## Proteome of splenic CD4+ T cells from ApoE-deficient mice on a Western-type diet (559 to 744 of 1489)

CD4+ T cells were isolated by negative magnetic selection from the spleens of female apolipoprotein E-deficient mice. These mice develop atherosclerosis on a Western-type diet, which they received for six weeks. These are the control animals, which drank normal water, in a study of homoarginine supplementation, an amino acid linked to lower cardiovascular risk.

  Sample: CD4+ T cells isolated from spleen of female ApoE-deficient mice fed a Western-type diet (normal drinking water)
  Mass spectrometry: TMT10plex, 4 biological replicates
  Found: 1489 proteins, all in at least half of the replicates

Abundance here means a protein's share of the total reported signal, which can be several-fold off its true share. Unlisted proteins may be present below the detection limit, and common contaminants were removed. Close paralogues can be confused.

559. Arrb2 – Beta-arrestin-2 [Q91YI4]; 400 ppm
560. Prps1 – Ribose-phosphate pyrophosphokinase 1 [Q9D7G0]; 400 ppm
561. Rps27l – Small ribosomal subunit protein eS27-like [Q6ZWY3]; 400 ppm
562. Cox6b1 – Cytochrome c oxidase subunit 6B1 [P56391]; 400 ppm
563. Atp5mj – ATP synthase F(0) complex subunit j, mitochondrial [P56379]; 390 ppm
564. Rbm39 – RNA-binding protein 39 [Q8VH51]; 390 ppm
565. Mapre1 – Microtubule-associated protein RP/EB family member 1 [Q61166]; 390 ppm
566. Usp5 – Ubiquitin carboxyl-terminal hydrolase 5 [P56399]; 390 ppm
567. Ctbp1/Ctbp2 – C-terminal-binding protein 1 [O88712]; 390 ppm
568. Dync1li1 – Cytoplasmic dynein 1 light intermediate chain 1 [Q8R1Q8]; 390 ppm
569. Lsm2 – U6 snRNA-associated Sm-like protein LSm2 [O35900]; 390 ppm
570. Slc25a4 – ADP/ATP translocase 1 [P48962]; 390 ppm
571. Ola1 – Obg-like ATPase 1 [Q9CZ30]; 380 ppm
572. Snx12 – Sorting nexin-12 [O70493]; 380 ppm
573. Dbnl – Drebrin-like protein [Q62418]; 380 ppm
574. Cand1 – Cullin-associated NEDD8-dissociated protein 1 [Q6ZQ38]; 380 ppm
575. Fh – Fumarate hydratase, mitochondrial [P97807]; 380 ppm
576. Cstf2 – Cleavage stimulation factor subunit 2 [Q8BIQ5]; 380 ppm
577. Zranb2 – Zinc finger Ran-binding domain-containing protein 2 [Q9R020]; 380 ppm
578. Srsf3 – Serine/arginine-rich splicing factor 3 [P84104]; 380 ppm
579. Lypla2 – Acyl-protein thioesterase 2 [Q9WTL7]; 380 ppm
580. Tmed9 – Transmembrane emp24 domain-containing protein 9 [Q99KF1]; 380 ppm
581. Ppm1g – Protein phosphatase 1G [Q61074]; 380 ppm
582. Hnrnpul1 – Heterogeneous nuclear ribonucleoprotein U-like protein 1 [Q8VDM6]; 380 ppm
583. Rps21 – Small ribosomal subunit protein eS21 [Q9CQR2]; 380 ppm
584. Naca – Nascent polypeptide-associated complex subunit alpha [Q60817]; 380 ppm
585. Psmc4 – 26S proteasome regulatory subunit 6B [P54775]; 380 ppm
586. Ap1b1 – AP-1 complex subunit beta-1 [O35643]; 370 ppm
587. Nfkb1 – Nuclear factor NF-kappa-B p105 subunit [P25799]; 370 ppm
588. Gimap9 – GTPase IMAP family member 9 [G3X987]; 370 ppm
589. Sf3a1 – Splicing factor 3A subunit 1 [Q8K4Z5]; 370 ppm
590. Hnrnpdl – Heterogeneous nuclear ribonucleoprotein D-like [Q9Z130]; 370 ppm
591. Baz1b – Tyrosine-protein kinase BAZ1B [Q9Z277]; 370 ppm
592. Ruvbl1 – RuvB-like 1 [P60122]; 370 ppm
593. Rps6ka3 – Ribosomal protein S6 kinase alpha-3 [P18654]; 370 ppm
594. Ilf3 – Interleukin enhancer-binding factor 3 [Q9Z1X4]; 370 ppm
595. Tra2b – Transformer-2 protein homolog beta [P62996]; 370 ppm
596. Erap1 – Endoplasmic reticulum aminopeptidase 1 [Q9EQH2]; 370 ppm
597. Psmb8 – Proteasome subunit beta type-8 [P28063]; 360 ppm
598. Snrpa1 – U2 small nuclear ribonucleoprotein A' [P57784]; 360 ppm
599. Adprs – ADP-ribosylhydrolase ARH3 [Q8CG72]; 360 ppm
600. Ssr1 – Translocon-associated protein subunit alpha [Q9CY50]; 360 ppm
601. Rpn1 – Dolichyl-diphosphooligosaccharide--protein glycosyltransferase subunit 1 [Q91YQ5]; 360 ppm
602. Rpl8 – Large ribosomal subunit protein uL2 [P62918]; 360 ppm
603. Rps28 – Small ribosomal subunit protein eS28 [P62858]; 360 ppm
604. Arhgef6 – Rho guanine nucleotide exchange factor 6 [Q8K4I3]; 360 ppm
605. Psmc1 – 26S proteasome regulatory subunit 4 [P62192]; 360 ppm
606. Fkbp1a – Peptidyl-prolyl cis-trans isomerase FKBP1A [P26883]; 360 ppm
607. Bzw1 – eIF5-mimic protein 2 [Q9CQC6]; 360 ppm
608. Ranbp1 – Ran-specific GTPase-activating protein [P34022]; 360 ppm
609. Uba2 – SUMO-activating enzyme subunit 2 [Q9Z1F9]; 360 ppm
610. Capza2 – F-actin-capping protein subunit alpha-2 [P47754]; 360 ppm
611. Efhd2 – EF-hand domain-containing protein D2 [Q9D8Y0]; 360 ppm
612. Rab8a – Ras-related protein Rab-8A [P55258]; 360 ppm
613. Atp5mk – ATP synthase F(0) complex subunit k, mitochondrial [Q78IK2]; 360 ppm
614. Syncrip – Heterogeneous nuclear ribonucleoprotein Q [Q7TMK9]; 360 ppm
615. Hprt1 – Hypoxanthine-guanine phosphoribosyltransferase [P00493]; 350 ppm
616. Suclg2 – Succinate--CoA ligase [GDP-forming] subunit beta, mitochondrial [Q9Z2I8]; 350 ppm
617. Ccar2 – Cell cycle and apoptosis regulator protein 2 [Q8VDP4]; 350 ppm
618. Stag2/Stag1 – Cohesin subunit SA-2 [O35638]; 350 ppm
619. Mecp2 – Methyl-CpG-binding protein 2 [Q9Z2D6]; 350 ppm
620. Lsm6 – U6 snRNA-associated Sm-like protein LSm6 [P62313]; 350 ppm
621. Psmc5 – 26S proteasome regulatory subunit 8 [P62196]; 350 ppm
622. Anp32e – Acidic leucine-rich nuclear phosphoprotein 32 family member E [P97822]; 350 ppm
623. Cpsf6 – Cleavage and polyadenylation specificity factor subunit 6 [Q6NVF9]; 350 ppm
624. Bcap31 – B-cell receptor-associated protein 31 [Q61335]; 350 ppm
625. Abracl – Costars family protein ABRACL [Q4KML4]; 350 ppm
626. Sap18 – Histone deacetylase complex subunit SAP18 [O55128]; 350 ppm
627. Smc3 – Structural maintenance of chromosomes protein 3 [Q9CW03]; 350 ppm
628. Rpl35 – Large ribosomal subunit protein uL29 [Q6ZWV7]; 350 ppm
629. Ube2m – NEDD8-conjugating enzyme Ubc12 [P61082]; 350 ppm
630. Psma2 – Proteasome subunit alpha type-2 [P49722]; 350 ppm
631. Celf2 – CUGBP Elav-like family member 2 [Q9Z0H4]; 350 ppm
632. Glyr1 – Cytokine-like nuclear factor N-PAC [Q922P9]; 340 ppm
633. S100a11 – Protein S100-A11 [P50543]; 340 ppm
634. Pspc1 – Paraspeckle component 1 [Q8R326]; 340 ppm
635. Gspt1/Gspt2 – Eukaryotic peptide chain release factor GTP-binding subunit ERF3A [Q8R050]; 340 ppm
636. Cast – Calpastatin [P51125]; 340 ppm
637. Btf3 – Transcription factor BTF3 [Q64152]; 340 ppm
638. Acadl – Long-chain specific acyl-CoA dehydrogenase, mitochondrial [P51174]; 340 ppm
639. Lypla1 – Acyl-protein thioesterase 1 [P97823]; 340 ppm
640. Coro1c – Coronin-1C [Q9WUM4]; 340 ppm
641. Pgrmc2 – Membrane-associated progesterone receptor component 2 [Q80UU9]; 340 ppm
642. Arcn1 – Coatomer subunit delta [Q5XJY5]; 340 ppm
643. Ogdh – 2-oxoglutarate dehydrogenase complex component E1 [Q60597]; 340 ppm
644. Fen1 – Flap endonuclease 1 [P39749]; 340 ppm
645. Gls – Glutaminase kidney isoform, mitochondrial [D3Z7P3]; 340 ppm
646. Myg1 – MYG1 exonuclease [Q9JK81]; 340 ppm
647. Vps4b – Vacuolar protein sorting-associated protein 4B [P46467]; 340 ppm
648. Chmp1a – Charged multivesicular body protein 1a [Q921W0]; 340 ppm
649. Inpp1 – Inositol polyphosphate 1-phosphatase [P49442]; 340 ppm
650. Atp5f1d – ATP synthase F(1) complex subunit delta, mitochondrial [Q9D3D9]; 340 ppm
651. Rpl21 – Large ribosomal subunit protein eL21 [O09167]; 340 ppm
652. Skp1 – S-phase kinase-associated protein 1 [Q9WTX5]; 330 ppm
653. Ncbp1 – Nuclear cap-binding protein subunit 1 [Q3UYV9]; 330 ppm
654. Got1 – Aspartate aminotransferase, cytoplasmic [P05201]; 330 ppm
655. Snrpd2 – Small nuclear ribonucleoprotein Sm D2 [P62317]; 330 ppm
656. Pabpn1 – Polyadenylate-binding protein 2 [Q8CCS6]; 330 ppm
657. Ube2v1 – Ubiquitin-conjugating enzyme E2 variant 1 [Q9CZY3]; 330 ppm
658. Hsd17b10 – 3-hydroxyacyl-CoA dehydrogenase type-2 [O08756]; 330 ppm
659. Mettl26 – Methyltransferase-like 26 [Q9DCS2]; 330 ppm
660. Gar1 – H/ACA ribonucleoprotein complex subunit 1 [Q9CY66]; 330 ppm
661. G6pdx – Glucose-6-phosphate 1-dehydrogenase X [Q00612]; 330 ppm
662. Snrpd3 – Small nuclear ribonucleoprotein Sm D3 [P62320]; 330 ppm
663. Dkc1 – H/ACA ribonucleoprotein complex subunit DKC1 [Q9ESX5]; 330 ppm
664. Uqcrfs1 – Cytochrome b-c1 complex subunit Rieske, mitochondrial [Q9CR68]; 330 ppm
665. Sfxn3 – Sideroflexin-3 [Q91V61]; 330 ppm
666. Tpt1 – Translationally-controlled tumor protein [P63028]; 320 ppm
667. Xpo1 – Exportin-1 [Q6P5F9]; 320 ppm
668. Snrpe – Small nuclear ribonucleoprotein E [P62305]; 320 ppm
669. Rnh1 – Ribonuclease inhibitor [Q91VI7]; 320 ppm
670. Tbca – Tubulin-specific chaperone A [P48428]; 320 ppm
671. Rpl32 – Large ribosomal subunit protein eL32 [P62911]; 320 ppm
672. Acadvl – Very long-chain specific acyl-CoA dehydrogenase, mitochondrial [P50544]; 320 ppm
673. Suclg1 – Succinate--CoA ligase [ADP/GDP-forming] subunit alpha, mitochondrial [Q9WUM5]; 320 ppm
674. Ddb1 – DNA damage-binding protein 1 [Q3U1J4]; 320 ppm
675. Mtap – S-methyl-5'-thioadenosine phosphorylase [Q9CQ65]; 320 ppm
676. Mri1 – Methylthioribose-1-phosphate isomerase [Q9CQT1]; 320 ppm
677. Ppih – Peptidyl-prolyl cis-trans isomerase H [Q9D868]; 310 ppm
678. H2-Q7/H2-Q9/H2-Q8 – H-2 class I histocompatibility antigen, Q7 alpha chain [P14429]; 310 ppm
679. Atp2a3 – Sarcoplasmic/endoplasmic reticulum calcium ATPase 3 [Q64518]; 310 ppm
680. Hnrnph1 – Heterogeneous nuclear ribonucleoprotein H [O35737]; 310 ppm
681. Mcm3 – DNA replication licensing factor MCM3 [P25206]; 310 ppm
682. Gnb2/Gnb4 – Guanine nucleotide-binding protein G(I)/G(S)/G(T) subunit beta-2 [P62880]; 310 ppm
683. Clta – Clathrin light chain A [O08585]; 310 ppm
684. Rbm3 – RNA-binding protein 3 [O89086]; 310 ppm
685. Pcmt1 – Protein-L-isoaspartate(D-aspartate) O-methyltransferase [P23506]; 310 ppm
686. Ccar1 – Cell division cycle and apoptosis regulator protein 1 [Q8CH18]; 310 ppm
687. Cbx5 – Chromobox protein homolog 5 [Q61686]; 310 ppm
688. Arpc5l – Actin-related protein 2/3 complex subunit 5-like protein [Q9D898]; 310 ppm
689. Srrm2 – Serine/arginine repetitive matrix protein 2 [Q8BTI8]; 310 ppm
690. Eif4g1 – Eukaryotic translation initiation factor 4 gamma 1 [Q6NZJ6]; 310 ppm
691. Themis – Protein THEMIS [Q8BGW0]; 310 ppm
692. Trnt1 – CCA tRNA nucleotidyltransferase 1, mitochondrial [Q8K1J6]; 310 ppm
693. Luc7l2 – Putative RNA-binding protein Luc7-like 2 [Q7TNC4]; 300 ppm
694. Trbc1 – T-cell receptor beta-1 chain C region [P01852]; 300 ppm
695. Cbx1 – Chromobox protein homolog 1 [P83917]; 300 ppm
696. Atp5mf – ATP synthase F(0) complex subunit f, mitochondrial [P56135]; 300 ppm
697. Gltp – Glycolipid transfer protein [Q9JL62]; 300 ppm
698. Pitpna – Phosphatidylinositol transfer protein alpha isoform [P53810]; 300 ppm
699. Gbp9 – Guanylate-binding protein 9 [Q8BTS3]; 300 ppm
700. Prpf40a – Pre-mRNA-processing factor 40 homolog A [Q9R1C7]; 290 ppm
701. Ephx1 – Epoxide hydrolase 1 [Q9D379]; 290 ppm
702. Tnpo1 – Transportin-1 [Q8BFY9]; 290 ppm
703. Cd247 – T-cell surface glycoprotein CD3 zeta chain [P24161]; 290 ppm
704. Pgm1 – Phosphoglucomutase-1 [Q9D0F9]; 290 ppm
705. Mapk1 – Mitogen-activated protein kinase 1 [P63085]; 290 ppm
706. Pgls – 6-phosphogluconolactonase [Q9CQ60]; 290 ppm
707. Hpcal1/Hpca/Ncald – Hippocalcin-like protein 1 [P62748]; 290 ppm
708. Ptpa – Serine/threonine-protein phosphatase 2A activator [P58389]; 290 ppm
709. Dock8 – Dedicator of cytokinesis protein 8 [Q8C147]; 290 ppm
710. Ndufv1 – NADH dehydrogenase [ubiquinone] flavoprotein 1, mitochondrial [Q91YT0]; 280 ppm
711. Psmc3 – 26S proteasome regulatory subunit 6A [O88685]; 280 ppm
712. Eif4b – Eukaryotic translation initiation factor 4B [Q8BGD9]; 280 ppm
713. Adprh – ADP-ribosylhydrolase ARH1 [P54923]; 280 ppm
714. Coro1b – Coronin-1B [Q9WUM3]; 280 ppm
715. Eif3l – Eukaryotic translation initiation factor 3 subunit L [Q8QZY1]; 280 ppm
716. Cd4 – T-cell surface glycoprotein CD4 [P06332]; 280 ppm
717. Ikzf1 – DNA-binding protein Ikaros [Q03267]; 280 ppm
718. Cops4 – COP9 signalosome complex subunit 4 [O88544]; 280 ppm
719. Rdx – Radixin [P26043]; 280 ppm
720. Sh3bp1 – SH3 domain-binding protein 1 [P55194]; 280 ppm
721. Nudt16 – U8 snoRNA-decapping enzyme [Q6P3D0]; 280 ppm
722. Rbm42 – RNA-binding protein 42 [Q91V81]; 280 ppm
723. Ctnnbl1 – Beta-catenin-like protein 1 [Q9CWL8]; 280 ppm
724. U2af1 – Splicing factor U2AF 35 kDa subunit [Q9D883]; 280 ppm
725. Rps15 – Small ribosomal subunit protein uS19 [P62843]; 280 ppm
726. Eif2s3x – Eukaryotic translation initiation factor 2 subunit 3, X-linked [Q9Z0N1]; 280 ppm
727. Blmh – Bleomycin hydrolase [Q8R016]; 280 ppm
728. Prdx4 – Peroxiredoxin-4 [O08807]; 280 ppm
729. Ndufs3 – NADH dehydrogenase [ubiquinone] iron-sulfur protein 3, mitochondrial [Q9DCT2]; 270 ppm
730. Nxf1 – Nuclear RNA export factor 1 [Q99JX7]; 270 ppm
731. Sf3a3 – Splicing factor 3A subunit 3 [Q9D554]; 270 ppm
732. Rpl15 – Large ribosomal subunit protein eL15 [Q9CZM2]; 270 ppm
733. Lman2 – Vesicular integral-membrane protein VIP36 [Q9DBH5]; 270 ppm
734. Otub1 – Ubiquitin thioesterase OTUB1 [Q7TQI3]; 270 ppm
735. Apeh – Acylamino-acid-releasing enzyme [Q8R146]; 270 ppm
736. Nod2 – Nucleotide-binding oligomerization domain-containing protein 2 [Q8K3Z0]; 270 ppm
737. Psmc6 – 26S proteasome regulatory subunit 10B [P62334]; 270 ppm
738. Ostf1 – Osteoclast-stimulating factor 1 [Q62422]; 270 ppm
739. Rcsd1 – CapZ-interacting protein [Q3UZA1]; 270 ppm
740. Parp3 – Protein mono-ADP-ribosyltransferase PARP3 [Q3ULW8]; 270 ppm
741. Sf3a2 – Splicing factor 3A subunit 2 [Q62203]; 270 ppm
742. Smap – Small acidic protein [Q9R0P4]; 270 ppm
743. Git2 – ARF GTPase-activating protein GIT2 [Q9JLQ2]; 270 ppm
744. Snrnp70 – U1 small nuclear ribonucleoprotein 70 kDa [Q62376]; 270 ppm